== Proteins co-purifying with GFP-tagged HSV-1 pUL21 versus GFP alone in human HEK293T cells ==

pUL21 is a herpes simplex virus 1 protein needed for efficient virus assembly, replication and spread. GFP-tagged pUL21 or GFP alone was expressed by transfection in SILAC-labelled HEK293T cells, and the bait was captured from cell lysates with anti-GFP nanobody beads so that co-purifying host proteins could be compared. Protein phosphatase 1 (PP1) is a major cellular serine/threonine phosphatase whose catalytic subunit is steered to substrates by adaptor proteins. CERT carries ceramide from the endoplasmic reticulum to the Golgi, and its activity is controlled by phosphorylation.

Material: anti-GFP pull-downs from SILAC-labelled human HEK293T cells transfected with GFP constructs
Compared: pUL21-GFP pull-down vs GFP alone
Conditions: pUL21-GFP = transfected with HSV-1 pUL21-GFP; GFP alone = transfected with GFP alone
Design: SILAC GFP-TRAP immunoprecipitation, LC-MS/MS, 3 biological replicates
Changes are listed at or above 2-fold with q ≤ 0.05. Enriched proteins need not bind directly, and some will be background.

Of 322 proteins tested, 5 were enriched.

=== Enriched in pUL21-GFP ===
Gene or accession	Accession	Protein	Factor	Replicates agreeing
HSVul21	HSVul21		120x	3/3
CERT1	Q9Y5P4	Ceramide transfer protein	28x	3/3
PPP1CA	P62136	Serine/threonine-protein phosphatase PP1-alpha catalytic subunit	27x	3/3
HSPA1B/HSPA1A	P0DMV9	Heat shock 70 kDa protein 1B	7.5x	3/3
HSPA8	P11142	Heat shock cognate 71 kDa protein	7.4x	3/3

The viral bait leads the list, followed by the ceramide transfer protein CERT and the PP1-alpha catalytic subunit. The three PP1 catalytic isoforms are very similar in sequence, so peptides assigned to the alpha form may also come from the beta or gamma forms. The HSP70 chaperones HSPA1A/B and HSPA8 often bind overexpressed, partly unfolded proteins, so their enrichment may not reflect a specific interaction.